== HIKESHI – Protein Hikeshi in Bos taurus ==

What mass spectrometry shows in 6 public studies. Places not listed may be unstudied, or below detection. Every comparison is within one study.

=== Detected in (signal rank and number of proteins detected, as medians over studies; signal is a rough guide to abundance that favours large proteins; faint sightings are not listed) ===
* skeletal muscle [no. 610 of 940 (1 study)]
* submandibular gland [no. 1200 of 3100 (1 study)]
* granulosa cells [no. 2000 of 4100 (1 study)]
* rumen epithelium [no. 1800 of 3000 (1 study)]
* kidney [no. 2400 of 5200 (1 study)]
* anterior pituitary [no. 2400 of 3800 (1 study)]